Arachidic acid

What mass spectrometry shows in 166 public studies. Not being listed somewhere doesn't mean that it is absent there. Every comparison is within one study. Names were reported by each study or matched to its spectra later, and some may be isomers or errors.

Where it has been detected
blood plasma (Homo sapiens) [19 studies]
blood serum (Homo sapiens) [15 studies]
blood serum (Mus musculus) [12 studies]
liver (Mus musculus) [7 studies]
blood plasma (Mus musculus) [6 studies]
feces (Homo sapiens) [5 studies]
kidney (Mus musculus) [4 studies]
cerebrospinal fluid (Homo sapiens) [3 studies]
urine (Homo sapiens) [3 studies]
feces (Mus musculus) [3 studies]
heart (Mus musculus) [3 studies]
liver (Rattus norvegicus) [3 studies]
blood plasma (Rattus norvegicus) [3 studies]
cultured cells (Saccharomyces cerevisiae) [3 studies]
head (Drosophila melanogaster) [2 studies]
cultured cells (Escherichia coli) [2 studies]
blood (Homo sapiens) [2 studies]
PC-3 cells (Homo sapiens) [2 studies]
breast milk (Homo sapiens) [2 studies]
lung (Mus musculus) [2 studies]
placenta (Mus musculus) [2 studies]
bone marrow-derived macrophages (Mus musculus) [2 studies]
basal ganglia (Mus musculus) [2 studies]
cerebellum (Mus musculus) [2 studies]
cerebral cortex (Mus musculus) [2 studies]
hippocampus (Mus musculus) [2 studies]
hypothalamus (Mus musculus) [2 studies]
medulla (Mus musculus) [2 studies]
midbrain (Mus musculus) [2 studies]
olfactory bulb (Mus musculus) [2 studies]
pons (Mus musculus) [2 studies]
thalamus (Mus musculus) [2 studies]
cecal contents (Mus musculus) [2 studies]
heart (Rattus norvegicus) [2 studies]
feces (microbial community with Homo sapiens) [2 studies]
cultured cells (Acinetobacter johnsonii) [1 study]
cultured cells (Acinetobacter radioresistens) [1 study]
eggs (Aedes albopictus) [1 study]
bulb (Allium sativum) [1 study]
seedling shoots (Arabidopsis thaliana) [1 study]
cultured cells (Auxenochlorella protothecoides) [1 study]
blood serum (Bos indicus) [1 study]
blood plasma (Bos taurus) [1 study]
uterine fluid (Bos taurus) [1 study]
whole animal (Caenorhabditis elegans) [1 study]
duodenum (Canis lupus familiaris) [1 study]
ileum (Canis lupus familiaris) [1 study]
colon (Canis lupus familiaris) [1 study]
rectum (Canis lupus familiaris) [1 study]
whole larvae (Centroptilum triangulifer) [1 study]
whole body (Drosophila melanogaster) [1 study]
cultured cells (Eggerthella lenta) [1 study]
fruit (Eriobotrya japonica) [1 study]
colonized wood (Exidia glandulosa with Fagus sylvatica) [1 study]
feces (Felis catus) [1 study]
fruit (Fragaria x ananassa) [1 study]
cultured cells (Fusobacterium nucleatum) [1 study]
breast (Homo sapiens) [1 study]
MDA-MB-468 cells (Homo sapiens) [1 study]
armpit skin surface (Homo sapiens) [1 study]
saliva (Homo sapiens) [1 study]
keratinocytes (Homo sapiens) [1 study]
melanoma cells (Homo sapiens) [1 study]
sputum (Homo sapiens) [1 study]
pancreatic cyst fluid (Homo sapiens) [1 study]
pluripotent stem cells (Homo sapiens) [1 study]
induced neurons (Homo sapiens) [1 study]
muscle (Homo sapiens) [1 study]
cord blood plasma (Homo sapiens) [1 study]
K562 cells (Homo sapiens) [1 study]
jejunum lumen (Homo sapiens) [1 study]
liver (Homo sapiens) [1 study]
intestinal lumen (Homo sapiens) [1 study]
stool (Homo sapiens) [1 study]
thyroid (Homo sapiens) [1 study]
hPSC-derived Schwann cells (Homo sapiens) [1 study]
UOK262 cells (Homo sapiens) [1 study]
amniotic fluid (Homo sapiens) [1 study]
cerebellum (Homo sapiens) [1 study]
inferior temporal gyrus (Homo sapiens) [1 study]
prostate tumor xenograft (Homo sapiens with Mus musculus) [1 study]
colorectal cancer cells (Homo sapiens) [1 study]
HEK293 cells (Homo sapiens) [1 study]
red blood cells (Homo sapiens) [1 study]
red blood cells (Homo sapiens with Babesia divergens) [1 study]
natural killer cells (Homo sapiens) [1 study]
clear cell renal cell carcinoma (Homo sapiens) [1 study]
kidney (Homo sapiens) [1 study]
MDA-MB-231 cells (Homo sapiens) [1 study]
leaf (Lactuca sativa) [1 study]
liver (Macaca fascicularis) [1 study]
blood serum (Macaca fascicularis) [1 study]
hepatic portal vein serum (Macaca fascicularis) [1 study]
fruit (Malus domestica) [1 study]
brain (Mesocricetus auratus) [1 study]
juvenile (Metacarcinus magister) [1 study]
whole animal (Metacarcinus magister) [1 study]
blood plasma (Mirounga angustirostris) [1 study]
RAW264.7 cells (Mus musculus) [1 study]
glioblastoma neurospheres (Mus musculus) [1 study]
blood serum (Mus musculus with Pseudomonas aeruginosa) [1 study]
CD8+ T cells (Mus musculus) [1 study]
small intestine contents (Mus musculus) [1 study]
cecal contents (Mus musculus with Clostridium sporogenes) [1 study]
feces (Mus musculus with Clostridium sporogenes) [1 study]
urine (Mus musculus) [1 study]
cecal contents (Mus musculus with Bacteroides thetaiotaomicron with Clostridium sporogenes with Escherichia coli) [1 study]
cecal contents (Mus musculus with Bacteroides thetaiotaomicron with Clostridium sporogenes with Escherichia coli with Clostridioides difficile) [1 study]
skeletal muscle (Mus musculus) [1 study]
brain (Mus musculus) [1 study]
alveolar macrophages (Mus musculus) [1 study]
fetal brain (Mus musculus) [1 study]
fetal heart (Mus musculus) [1 study]
fetal liver (Mus musculus) [1 study]
extraocular muscle (Mus musculus) [1 study]
cecal contents (Mus musculus with Tritrichomonas musculis) [1 study]
cecum (Mus musculus) [1 study]
cecum (Mus musculus with Tritrichomonas musculis) [1 study]
blood serum (Mus musculus with Tritrichomonas musculis) [1 study]
natural killer cells (Mus musculus) [1 study]
leaf (Ocimum basilicum) [1 study]
whole plant (Oryza sativa) [1 study]
fruit (Prunus armeniaca) [1 study]
brain (Rattus norvegicus) [1 study]
duodenum (Rattus norvegicus) [1 study]
ileum (Rattus norvegicus) [1 study]
placenta (Rattus norvegicus) [1 study]
amniotic fluid (Rattus norvegicus) [1 study]
blood serum (Rattus norvegicus) [1 study]
esophageal epithelium (Rattus norvegicus) [1 study]
lung (Rattus norvegicus) [1 study]
cerebral cortex (Rattus norvegicus) [1 study]
cultured cells (Salmonella enterica) [1 study]
fruit (Solanum lycopersicum) [1 study]
cultured cells (Streptococcus gordonii) [1 study]
cultured cells (Streptococcus mutans) [1 study]
cultured cells (Streptococcus oralis) [1 study]
feces (Sus scrofa) [1 study]
feces (Sus scrofa with Escherichia coli) [1 study]
blood plasma (Tamiasciurus hudsonicus) [1 study]
tachyzoites (Toxoplasma gondii) [1 study]
seed (Vigna unguiculata) [1 study]
wine (Vitis vinifera) [1 study]
anther (Zea mays) [1 study]
feces (microbial community with Canis lupus familiaris) [1 study]
stool culture (microbial community) [1 study]

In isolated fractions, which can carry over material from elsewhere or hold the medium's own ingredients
cultured cells, culture medium (Acinetobacter johnsonii) [1 study]
cultured cells, culture medium (Acinetobacter radioresistens) [1 study]
egg, lipid extract (Apis mellifera) [1 study]
cultured cells, culture medium (Escherichia coli) [1 study]
skeletal muscle, extramitochondrial buffer (Mus musculus) [1 study]
skeletal muscle, mitochondrial matrix (Mus musculus) [1 study]
HL-1 cells, culture medium (Mus musculus) [1 study]

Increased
3 h after moderate-intensity exercise vs before exercise — blood plasma of untrained adult men in the moderate-intensity exercise arm — 1.6× (n=9)
immediately after race walk vs before race walk — serum of male student race-walking athletes — 2.4× (n=19)
LPS + IFN-gamma (18 h) vs untreated, in Hif1a knockout cells — bone marrow-derived macrophages from mice — 1.8× (n=4)
129S1 vs C57BL/6J — cecal contents of male 129S1 mice fed a high-fat diet vs cecal contents of male C57BL/6J mice fed a high-fat diet — 4.4× (n=6)
129S6 vs C57BL/6J — cecal contents of male 129S6 mice fed a high-fat diet vs cecal contents of male C57BL/6J mice fed a high-fat diet — 4.5× (n=6)
5% D-tagatose vs no D-tagatose, both with 0.2% glucose — Streptococcus gordonii DL1 cells grown in chemically defined medium with 0.2% glucose — 3.4× (n=4)
mid-June vs mid-May collection — eggs laid by honey bee queens in field colonies of apiary 1 — 2.9× (n=6)
mid-June vs mid-May collection — eggs laid by honey bee queens in field colonies of apiary 2 — 2× (n=9)
TCDF vs vehicle — liver of male C57BL/6J mice — 1.5× (n=12)
germinated 24 h (30 °C, 6 h light, 110% water) vs soaked 5 h — seeds of cowpea (Vigna unguiculata) — 3.3× (n=3)
35 °C vs 25 °C germination, both dark and 80% water — seeds of cowpea (Vigna unguiculata) — 3.8× (n=3)
Hürthle cell tumor vs normal thyroid — oncocytic (Hürthle cell) thyroid tumor tissue from people vs normal thyroid tissue from people — 1.8× (n=18)

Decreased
day 6 vs day -1 in sham-dosed controls — feces of weaned piglets — 6.1× (n=4)
exclusive enteral nutrition diet vs omnivore diet — stool of healthy adult volunteers — 1.6× (n=10)
sodium fluoroacetate (500 µM, 3 d) vs solvent control — Toxoplasma gondii tachyzoites grown in human myotube cultures and filter-purified — 2.2× (n=3)